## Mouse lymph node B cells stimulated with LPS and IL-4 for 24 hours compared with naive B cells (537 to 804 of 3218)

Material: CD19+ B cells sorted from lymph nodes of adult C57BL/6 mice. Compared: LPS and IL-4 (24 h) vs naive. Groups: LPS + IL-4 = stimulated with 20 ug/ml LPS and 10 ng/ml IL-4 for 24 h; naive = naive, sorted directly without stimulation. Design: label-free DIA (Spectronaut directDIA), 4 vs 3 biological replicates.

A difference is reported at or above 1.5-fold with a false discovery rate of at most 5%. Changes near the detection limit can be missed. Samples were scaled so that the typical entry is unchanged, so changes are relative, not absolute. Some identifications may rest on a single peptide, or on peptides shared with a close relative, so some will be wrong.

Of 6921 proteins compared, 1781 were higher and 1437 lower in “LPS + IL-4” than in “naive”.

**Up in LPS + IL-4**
Gene	Protein id	Protein	Factor	q
Fam193a	Q8CGI1	Protein FAM193A	5.1×	4e-06
Nkrf	Q8BY02	NF-kappa-B-repressing factor	5.1×	0.0001
Polr3h	Q9D2C6	DNA-directed RNA polymerase III subunit RPC8	5.1×	9e-05
Tonsl	Q6NZL6	Tonsoku-like protein	5.1×	0.007
Dnmt3a	O88508	DNA (cytosine-5)-methyltransferase 3A	5.1×	1e-05
Fasn	P19096	Fatty acid synthase	5×	2e-07
Smc2	Q8CG48	Structural maintenance of chromosomes protein 2	5×	4e-06
Ankrd17	Q99NH0	Ankyrin repeat domain-containing protein 17	5×	9e-07
Rnf168	Q80XJ2	E3 ubiquitin-protein ligase RNF168	5×	0.04
Rpl4	Q9D8E6	Large ribosomal subunit protein uL4	5×	4e-07
Pnkd	Q69ZP3	Probable thioesterase PNKD	5×	3e-05
Klhl9	Q6ZPT1	Kelch-like protein 9	4.9×	2e-06
Fem1aa	Q9Z2G1	Protein fem-1 homolog A-A	4.9×	5e-06
Prrc2b	Q7TPM1	Protein PRRC2B	4.9×	7e-06
Srm	Q64674	Spermidine synthase	4.9×	1e-06
Znf608	Q56A10	Zinc finger protein 608	4.9×	5e-06
Txndc9	Q9CQ79	Thioredoxin domain-containing protein 9	4.9×	3e-06
Dda1	Q9D9Z5	DET1- and DDB1-associated protein 1	4.8×	0.03
Atxn10	P28658	Ataxin-10	4.8×	9e-07
Aacs	Q9D2R0	Acetoacetyl-CoA synthetase	4.8×	3e-07
Rpl22l1	Q9D7S7	Ribosomal protein eL22-like 1	4.8×	6e-06
Fabp5	Q05816	Fatty acid-binding protein 5	4.8×	4e-05
Cuedc2	Q9CXX9	CUE domain-containing protein 2	4.7×	9e-05
Ttf2	Q5NC05	Transcription termination factor 2	4.7×	2e-05
Tcf12	Q61286	Transcription factor 12	4.7×	0.0006
Slc31a1	Q8K211	High affinity copper uptake protein 1	4.7×	6e-06
Coa5	Q99M07	Cytochrome c oxidase assembly factor 5	4.7×	3e-05
Ucp2	P70406	Dicarboxylate carrier UCP2	4.7×	0.008
Tvp23b	Q9D8T4	Golgi apparatus membrane protein TVP23 homolog B	4.7×	5e-05
Mtatp6	P00848	ATP synthase F(0) complex subunit a	4.7×	0.001
Ppp1r16b	Q8VHQ3	Protein phosphatase 1 regulatory inhibitor subunit 16B	4.7×	3e-05
Slc7a1	Q09143	High affinity cationic amino acid transporter 1	4.7×	6e-06
Gcat	O88986	2-amino-3-ketobutyrate coenzyme A ligase, mitochondrial	4.6×	0.0003
Grpel2	O88396	GrpE protein homolog 2, mitochondrial	4.6×	6e-06
Cdc123	Q8CII2	Translation initiation factor eIF2 assembly protein	4.6×	4e-07
Atf6b	O35451	Cyclic AMP-dependent transcription factor ATF-6 beta	4.6×	0.001
Abcf2	Q99LE6	ATP-binding cassette sub-family F member 2	4.5×	3e-07
Rnf138	Q9CQE0	E3 ubiquitin-protein ligase RNF138	4.5×	2e-05
Sfmbt1	Q9JMD1	Scm-like with four MBT domains protein 1	4.5×	0.001
Knop1	Q9Z2Q2	Lysine-rich nucleolar protein 1	4.5×	5e-06
Icam1	P13597	Intercellular adhesion molecule 1	4.5×	3e-07
Morf4l2	Q9R0Q4	Mortality factor 4-like protein 2	4.5×	1e-06
Arap2	Q8BZ05	Arf-GAP with Rho-GAP domain, ANK repeat and PH domain-containing protein 2	4.5×	2e-06
Pex7	P97865	Peroxisomal targeting signal 2 receptor	4.5×	0.0001
Grsf1	Q8C5Q4	G-rich sequence factor 1	4.5×	1e-05
Q91WE4	Q91WE4	UPF0729 protein C18orf32 homolog	4.4×	0.02
Txlna	Q6PAM1	Alpha-taxilin	4.4×	1e-06
Mkln1	O89050	Muskelin	4.4×	6e-07
Smim8	Q9CQQ0	Small integral membrane protein 8	4.4×	0.02
F13a1	Q8BH61	Coagulation factor XIII A chain	4.4×	0.0005
Riok2	Q9CQS5	Serine/threonine-protein kinase RIO2	4.4×	7e-07
Bsg	P18572	Basigin	4.4×	2e-06
Ipo4	Q8VI75	Importin-4	4.4×	1e-07
Lsm14b	Q8CGC4	Protein LSM14 homolog B	4.4×	3e-05
Clpb	Q60649	Mitochondrial disaggregase	4.3×	2e-06
Mcm3	P25206	DNA replication licensing factor MCM3	4.3×	9e-07
Dhx58	Q99J87	ATP-dependent RNA helicase DHX58	4.3×	2e-06
Rrm1	P07742	Ribonucleoside-diphosphate reductase large subunit	4.3×	1e-05
Trim27	Q62158	Zinc finger protein RFP	4.3×	8e-06
Rnft1	Q9DCN7	E3 ubiquitin-protein ligase RNFT1	4.3×	0.02
Ddx28	Q9CWT6	Probable ATP-dependent RNA helicase DDX28	4.3×	2e-05
Fastkd5	Q7TMV3	FAST kinase domain-containing protein 5, mitochondrial	4.3×	0.006
Zbp1	Q9QY24	Z-DNA-binding protein 1	4.3×	7e-06
Slc33a1	Q99J27	Acetyl-coenzyme A transporter 1	4.2×	0.0001
Eif2ak2	Q03963	Interferon-induced, double-stranded RNA-activated protein kinase	4.2×	1e-06
Tmem70	Q921N7	Transmembrane protein 70, mitochondrial	4.2×	0.0001
Esf1	Q3V1V3	ESF1 homolog	4.2×	2e-06
Pdcd2l	Q8C5N5	Programmed cell death protein 2-like	4.2×	9e-06
Eef1b	O70251	Elongation factor 1-beta	4.1×	1e-07
Inf2	Q0GNC1	Inverted formin-2	4.1×	2e-05
Noc4l	Q8BHY2	Nucleolar complex protein 4 homolog	4.1×	1e-06
Noa1	Q9JJG9	Nitric oxide-associated protein 1	4.1×	0.0002
Glce	Q9EPS3	D-glucuronyl C5-epimerase	4.1×	0.0005
Znhit6	Q3UFB2	Box C/D snoRNA protein 1	4.1×	2e-06
Cars1	Q9ER72	Cysteine--tRNA ligase, cytoplasmic	4.1×	2e-07
Ubl3	Q9Z2M6	Ubiquitin-like protein 3	4.1×	7e-06
Shmt2	Q9CZN7	Serine hydroxymethyltransferase, mitochondrial	4.1×	1e-07
Polr1b	P70700	DNA-directed RNA polymerase I subunit RPA2	4.1×	5e-07
Pno1	Q9CPS7	RNA-binding protein PNO1	4.1×	2e-07
B4galt1	P15535	Beta-1,4-galactosyltransferase 1	4.1×	1e-06
Hmbox1	Q8BJA3	Homeobox-containing protein 1	4.1×	0.0003
Naa25	Q8BWZ3	N-alpha-acetyltransferase 25, NatB auxiliary subunit	4.1×	6e-07
Pinx1	Q9CZX5	PIN2/TERF1-interacting telomerase inhibitor 1	4×	0.0002
Itgb1	P09055	Integrin beta-1	4×	7e-07
Eif4a1	P60843	Eukaryotic initiation factor 4A-I	4×	5e-07
Ppa1	Q9D819	Inorganic pyrophosphatase	4×	2e-07
Parp9	Q8CAS9	Protein mono-ADP-ribosyltransferase PARP9	4×	4e-05
Casq1	O09165	Calsequestrin-1	4×	0.009
Ly6e	Q64253	Lymphocyte antigen 6E	4×	3e-05
Slbp	P97440	Histone RNA hairpin-binding protein	4×	0.0004
Nsa2	Q9CR47	Ribosome biogenesis protein NSA2 homolog	4×	2e-06
Hirip3	Q8BLH7	HIRA-interacting protein 3	4×	3e-06
Exoc3	Q6KAR6	Exocyst complex component 3	4×	7e-05
Mcm6	P97311	DNA replication licensing factor MCM6	4×	3e-06
Zfand5	O88878	AN1-type zinc finger protein 5	4×	0.0003
Mcm5	P49718	DNA replication licensing factor MCM5	4×	3e-06
Aven	Q9D9K3	Cell death regulator Aven	4×	2e-05
Prmt3	Q922H1	Protein arginine N-methyltransferase 3	4×	2e-06
Slc25a17	O70579	Peroxisomal membrane protein PMP34	3.9×	9e-06
Nop2	Q922K7	28S rRNA (cytosine-C(5))-methyltransferase	3.9×	3e-07
Rps27l	Q6ZWY3	Small ribosomal subunit protein eS27-like	3.9×	1e-05
Oas1a	P11928	2'-5'-oligoadenylate synthase 1A	3.9×	1e-05
Q3TTL0	Q3TTL0	Uncharacterized protein C3orf38 homolog	3.9×	0.003
Impdh2	P24547	Inosine-5'-monophosphate dehydrogenase 2	3.9×	3e-07
Ralb	Q9JIW9	Ras-related protein Ral-B	3.9×	0.0006
Ppp1r14b	Q62084	Protein phosphatase 1 regulatory subunit 14B	3.9×	5e-06
Rpl13a	P19253	Large ribosomal subunit protein uL13	3.9×	1e-05
Uck2	Q99PM9	Uridine-cytidine kinase 2	3.9×	2e-05
Lpcat4	Q6NVG1	Lysophospholipid acyltransferase LPCAT4	3.9×	0.01
Psmb5	O55234	Proteasome subunit beta type-5	3.9×	1e-06
Ric1	Q69ZJ7	Guanine nucleotide exchange factor subunit RIC1	3.9×	0.001
Zcchc2	Q69ZB8	Zinc finger CCHC domain-containing protein 2	3.9×	5e-05
Imp3	Q921Y2	U3 small nucleolar ribonucleoprotein protein IMP3	3.9×	5e-05
Anapc10	Q8K2H6	Anaphase-promoting complex subunit 10	3.9×	0.02
Ccdc86	Q9JJ89	Coiled-coil domain-containing protein 86	3.9×	9e-07
Nip7	Q9CXK8	60S ribosome subunit biogenesis protein NIP7 homolog	3.8×	5e-07
Irgm2	A0A140LIF8	Immunity-related GTPase family M protein 2	3.8×	7e-05
Dus2	Q9D7B1	tRNA-dihydrouridine(20) synthase [NAD(P)+]-like	3.8×	0.0003
Rpl27a	P14115	Large ribosomal subunit protein uL15	3.8×	2e-05
Mterf3	Q8R3J4	Transcription termination factor 3, mitochondrial	3.8×	0.0009
Mcm2	P97310	DNA replication licensing factor MCM2	3.8×	7e-07
Ttc27	Q8CD92	Tetratricopeptide repeat protein 27	3.8×	5e-07
Ftsj1	Q8CBC7	tRNA (cytidine(32)/guanosine(34)-2'-O)-methyltransferase	3.8×	8e-06
Mcm7	Q61881	DNA replication licensing factor MCM7	3.8×	5e-06
Crls1	Q80ZM8	Cardiolipin synthase (CMP-forming)	3.8×	0.0004
Il2rg	P34902	Cytokine receptor common subunit gamma	3.8×	1e-05
Tnrc6a	Q3UHK8	Trinucleotide repeat-containing gene 6A protein	3.8×	0.0001
Csde1	Q91W50	Cold shock domain-containing protein E1	3.8×	5e-07
Clcnka	Q9WUB7	Chloride channel protein ClC-Ka	3.7×	0.0006
H2-Q8	P14430	H-2 class I histocompatibility antigen, Q8 alpha chain	3.7×	3e-05
Ankrd28	Q505D1	Serine/threonine-protein phosphatase 6 regulatory ankyrin repeat subunit A	3.7×	2e-06
Traf6	P70196	TNF receptor-associated factor 6	3.7×	0.0004
Cebpz	P53569	CCAAT/enhancer-binding protein zeta	3.7×	4e-05
Tmem123	Q91Z22	Porimin	3.7×	8e-05

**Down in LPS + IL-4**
Gene	Protein id	Protein name	Factor	q
Arhgap24	Q8C4V1	Rho GTPase-activating protein 24	3.3×	0.04
Sesn3	Q9CYP7	Sestrin-3	3.3×	0.0003
Lax1	Q8BHB3	Lymphocyte transmembrane adapter 1	3.3×	0.0002
Polr2i	P60898	DNA-directed RNA polymerase II subunit RPB9	3.3×	0.008
Rfx3	P48381	Transcription factor RFX3	3.3×	0.001
Rhoq	Q8R527	Rho-related GTP-binding protein RhoQ	3.2×	0.02
Gmfg	Q9ERL7	Glia maturation factor gamma	3.2×	1e-06
Myl6	Q60605	Myosin light polypeptide 6	3.2×	0.0002
Dlec1	Q8BLA1	Deleted in lung and esophageal cancer protein 1 homolog	3.2×	0.0004
Rps6ka5	Q8C050	Ribosomal protein S6 kinase alpha-5	3.2×	1e-06
Znf518a	B2RRF6	Zinc finger protein 518A	3.2×	0.02
Mgst3	Q9CPU4	Glutathione S-transferase 3, mitochondrial	3.2×	0.0004
Cox5b	P19536	Cytochrome c oxidase subunit 5B, mitochondrial	3.2×	2e-05
Slc44a1	Q6X893	Choline transporter-like protein 1	3.2×	0.02
Sdf4	Q61112	45 kDa calcium-binding protein	3.2×	0.002
Nfic	P70255	Nuclear factor 1 C-type	3.2×	0.0005
Ahnak	E9Q616	E9AHNAK nucleoprotein (desmoyokin)	3.2×	3e-06
Crot	Q9DC50	Peroxisomal carnitine O-octanoyltransferase	3.2×	0.0002
Srr	Q9QZX7	Serine racemase	3.2×	0.002
Aldh4a1	Q8CHT0	Delta-1-pyrroline-5-carboxylate dehydrogenase, mitochondrial	3.1×	3e-06
Ino80	Q6ZPV2	Chromatin-remodeling ATPase INO80	3.1×	4e-06
Cradd	O88843	Death domain-containing protein CRADD	3.1×	0.0005
Atp6v0d1	P51863	V-type proton ATPase subunit d 1	3.1×	0.0002
Cd1d1	P11609	Antigen-presenting glycoprotein CD1d1	3.1×	0.0002
Sh3pxd2a	O89032	SH3 and PX domain-containing protein 2A	3.1×	0.005
Ptms	Q9D0J8	Parathymosin	3.1×	2e-05
Depdc5	P61460	GATOR1 complex protein DEPDC5	3.1×	0.006
Znf639	Q99KZ6	Zinc finger protein 639	3.1×	6e-05
Itprip	Q3TNL8	Inositol 1,4,5-trisphosphate receptor-interacting protein	3.1×	3e-06
Fgr	P14234	Tyrosine-protein kinase Fgr	3.1×	0.0002
Ndrg1	Q62433	Protein NDRG1	3.1×	0.0005
Tm6sf1	P58749	Transmembrane 6 superfamily member 1	3.1×	0.003
Card19	Q9D1I2	Caspase recruitment domain-containing protein 19	3.1×	0.0005
Anxa1	P10107	Annexin A1	3.1×	1e-05
Postn	Q62009	Periostin	3.1×	0.002
Myadm	O35682	Myeloid-associated differentiation marker	3.1×	4e-05
Znf746	Q3U133	Zinc finger protein 746	3.1×	0.008
Acot11	Q8VHQ9	Acyl-coenzyme A thioesterase 11	3.1×	0.03
Sars2	Q9JJL8	Serine--tRNA ligase, mitochondrial	3.1×	0.0007
Mob1a	Q921Y0	MOB kinase activator 1A	3×	0.0006
Itih3	Q61704	Inter-alpha-trypsin inhibitor heavy chain H3	3×	0.001
Fadd	Q61160	FAS-associated death domain protein	3×	7e-05
Rmnd1	Q8CI78	Required for meiotic nuclear division protein 1 homolog	3×	0.001
Kbtbd11	Q8BNW9	Kelch repeat and BTB domain-containing protein 11	3×	6e-07
Cenpl	Q3U3S3	Centromere protein L	3×	0.01
Mtres1	Q9CQF4	Mitochondrial transcription rescue factor 1	3×	4e-05
Znf740	Q6NZQ6	Zinc finger protein 740	3×	3e-05
Rasgrp3	Q6NZH9	Q69MKIAA0846 protein	3×	1e-05
Arrb1	Q8BWG8	Beta-arrestin-1	3×	2e-05
Abraxas1	Q8BPZ8	BRCA1-A complex subunit Abraxas 1	3×	0.0001
Smarca2	Q6DIC0	SWI/SNF-related matrix-associated actin-dependent regulator of chromatin subfamily A member 2	3×	6e-06
Zbtb14	Q08376	Zinc finger and BTB domain-containing protein 14	3×	0.0007
Naga	Q9QWR8	Alpha-N-acetylgalactosaminidase	3×	0.0002
Ufsp1	Q9CZP0	Ufm1-specific protease 1	3×	0.008
Eme2	Q56A04	Structure-specific endonuclease subunit EME2	3×	0.02
Cmc4	Q61908	Cx9C motif-containing protein 4	3×	0.0008
Cic	Q924A2	Protein capicua homolog	3×	4e-05
Tbc1d10c	Q8C9V1	Carabin	3×	2e-06
Pxdc1	Q8JZU6	PX domain-containing protein 1	3×	0.006
H1-1	P43275	Histone H1.1	3×	4e-06
Pacsin1	Q61644	Protein kinase C and casein kinase substrate in neurons protein 1	3×	2e-05
Shpk	Q9D5J6	Sedoheptulokinase	3×	0.009
Borcs6	Q9D6W8	BLOC-1-related complex subunit 6	2.9×	5e-06
Hmgn2	P09602	Non-histone chromosomal protein HMG-17	2.9×	0.0005
Gstm4	Q8R5I6	Glutathione S-transferase Mu 4	2.9×	0.04
S100a11	P50543	Protein S100-A11	2.9×	0.007
Cmah	Q61419	Cytidine monophosphate-N-acetylneuraminic acid hydroxylase	2.9×	0.0001
Bltp2	Q5SYL3	Bridge-like lipid transfer protein family member 2	2.9×	0.001
Faah	O08914	Fatty-acid amide hydrolase 1	2.9×	9e-05
Sigirr	Q9JLZ8	Single Ig IL-1-related receptor	2.9×	6e-05
Selenbp1	P17563	Methanethiol oxidase	2.9×	7e-05
Oxr1	Q4KMM3	Oxidation resistance protein 1	2.9×	0.0002
Cbx6	Q9DBY5	Chromobox protein homolog 6	2.9×	0.03
Ndufb1	P0DN34	NADH dehydrogenase [ubiquinone] 1 beta subcomplex subunit 1	2.9×	0.002
Nfrkb	Q6PIJ4	Nuclear factor related to kappa-B-binding protein	2.9×	0.03
Arhgef11	E9Q0A3	E9Q0Rho guanine nucleotide exchange factor (GEF) 11	2.9×	0.0009
H2ac21	Q64522	Histone H2A type 2-B	2.8×	0.001
Pik3cg	Q9JHG7	Phosphatidylinositol 4,5-bisphosphate 3-kinase catalytic subunit gamma isoform	2.8×	8e-05
Prr14	Q7TPN9	Proline-rich protein 14	2.8×	5e-06
Msh3	P13705	DNA mismatch repair protein Msh3	2.8×	0.0002
Agpat2	Q8K3K7	1-acyl-sn-glycerol-3-phosphate acyltransferase beta	2.8×	0.0002
Hbb-b1	P02088	Hemoglobin subunit beta-1	2.8×	0.001
Fah	P35505	Fumarylacetoacetase	2.8×	3e-05
Irf2bpl	Q8K3X4	Probable E3 ubiquitin-protein ligase IRF2BPL	2.8×	7e-06
Gpsm1	Q6IR34	G-protein-signaling modulator 1	2.8×	0.002
Fbln1	Q08879	Fibulin-1	2.8×	0.0008
Kif21b	Q9QXL1	Kinesin-like protein KIF21B	2.8×	3e-05
Haao	Q78JT3	3-hydroxyanthranilate 3,4-dioxygenase	2.8×	1e-06
Dcaf10	A2AKB9	DDB1- and CUL4-associated factor 10	2.8×	0.002
Nutf2	P61971	Nuclear transport factor 2	2.8×	0.0003
Rassf5	Q5EBH1	Ras association domain-containing protein 5	2.8×	2e-05
Glyctk	Q8QZY2	Glycerate kinase	2.8×	0.0002
Lsm1	Q8VC85	U6 snRNA-associated Sm-like protein LSm1	2.8×	0.0004
Gbp4	A4UUI3	Guanylate-binding protein 4	2.8×	6e-05
Blk	P16277	Tyrosine-protein kinase Blk	2.8×	3e-05
Dxo	O70348	Decapping and exoribonuclease protein	2.8×	0.009
Cyb5a	P56395	Cytochrome b5	2.8×	0.0006
Coq9	Q8K1Z0	Ubiquinone biosynthesis protein COQ9, mitochondrial	2.8×	0.0002
Abhd17a	Q99JW1	Alpha/beta hydrolase domain-containing protein 17A	2.8×	0.001
Fbxl20	Q9CZV8	F-box/LRR-repeat protein 20	2.8×	2e-05
Stk10	O55098	Serine/threonine-protein kinase 10	2.8×	3e-06
Pigb	Q9JJQ0	GPI alpha-1,2-mannosyltransferase 3	2.8×	0.005
Csad	Q9DBE0	Cysteine sulfinic acid decarboxylase	2.8×	0.0008
Vps13b	Q80TY5	Intermembrane lipid transfer protein VPS13B	2.8×	0.003
Tespa1	Q3U132	Protein TESPA1	2.8×	0.006
Snrk	Q8VDU5	SNF-related serine/threonine-protein kinase	2.8×	0.0007
Rbl2	Q64700	Retinoblastoma-like protein 2	2.8×	7e-05
Ercc8	Q8CFD5	DNA excision repair protein ERCC-8	2.8×	0.01
Zdhhc18	Q5Y5T2	Palmitoyltransferase ZDHHC18	2.8×	0.002
Zfp60	P16374	Zinc finger protein 60	2.8×	0.03
Epc2	Q8C0I4	Enhancer of polycomb homolog 2	2.8×	7e-05
Bin1	O08539	Myc box-dependent-interacting protein 1	2.7×	4e-06
Git2	Q9JLQ2	ARF GTPase-activating protein GIT2	2.7×	2e-05
Sdf2	Q9DCT5	Stromal cell-derived factor 2	2.7×	0.0001
Ech1	O35459	Delta(3,5)-Delta(2,4)-dienoyl-CoA isomerase, mitochondrial	2.7×	8e-05
Cpt1a	P97742	Carnitine O-palmitoyltransferase 1, liver isoform	2.7×	4e-05
Them4	Q3UUI3	Acyl-coenzyme A thioesterase THEM4	2.7×	0.0008
Sh2d3c	Q9QZS8	SH2 domain-containing protein 3C	2.7×	3e-06
Agap2	Q3UHD9	Arf-GAP with GTPase, ANK repeat and PH domain-containing protein 2	2.7×	0.0009
Pnpla7	A2AJ88	Patatin-like phospholipase domain-containing protein 7	2.7×	0.002
Jak3	Q62137	Tyrosine-protein kinase JAK3	2.7×	0.001
Mterf2	Q8BKY8	Transcription termination factor 2, mitochondrial	2.7×	0.0001
Spi1	P17433	Transcription factor PU.1	2.7×	3e-05
Hmgb2	P30681	High mobility group protein B2	2.7×	5e-06
Dpm3	Q9D1Q4	Dolichol-phosphate mannosyltransferase subunit 3	2.7×	0.0004
H1-0	P10922	Histone H1.0	2.7×	0.0002
Znf22	Q9ERU3	Zinc finger protein 22	2.7×	2e-06
Hps5	P59438	BLOC-2 complex member HPS5	2.7×	0.0003
Txndc17	Q9CQM5	Thioredoxin domain-containing protein 17	2.7×	0.003
Tomm22	Q9CPQ3	Mitochondrial import receptor subunit TOM22 homolog	2.7×	0.002
Pirb	P97484	Paired immunoglobulin-like receptor B	2.7×	0.04
Nlrx1	Q3TL44	NLR family member X1	2.7×	0.0001
Capns1	O88456	Calpain small subunit 1	2.7×	0.002
Akap13	E9Q394	A-kinase anchor protein 13	2.7×	4e-07